## Kcnma1 Calcium-activated potassium channel subunit alpha-1, Rattus norvegicus

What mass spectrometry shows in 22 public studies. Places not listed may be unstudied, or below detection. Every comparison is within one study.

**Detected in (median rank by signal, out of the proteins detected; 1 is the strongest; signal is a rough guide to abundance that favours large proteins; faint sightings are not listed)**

* medial prefrontal cortex  rank 660 of 4500 (1 study)
* lateral septum  rank 1100 of 3800 (1 study)
* neurointermediate lobe of pituitary  rank 2000 of 7400 (2 studies, 1400 to 2500)
* hippocampus  rank 1700 of 5600 (5 studies, 1200 to 1900)
* cerebellum molecular layer  rank 1800 of 5100 (1 study)
* neocortex  rank 1500 of 3300 (1 study)
* medial amygdala  rank 1900 of 4500 (1 study)
* frontal cortex  rank 2100 of 5800 (2 studies, 1400 to 2800)
* cerebellar white matter  rank 2000 of 4900 (1 study)
* cerebral cortex  rank 2100 of 3900 (1 study)
* brain  rank 1900 of 3300 (5 studies, 1300 to 2600)
* spinal cord  rank 2700 of 6000 (2 studies, 2600 to 2700)

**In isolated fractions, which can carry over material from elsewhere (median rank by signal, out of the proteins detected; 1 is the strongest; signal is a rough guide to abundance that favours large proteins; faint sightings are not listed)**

* frontal cortex, synaptosomes  rank 1000 of 6700 (1 study)

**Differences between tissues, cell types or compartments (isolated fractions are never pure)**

* Rattus norvegicus; liver vs brain: 4.8x lower (n=8, technical repeats)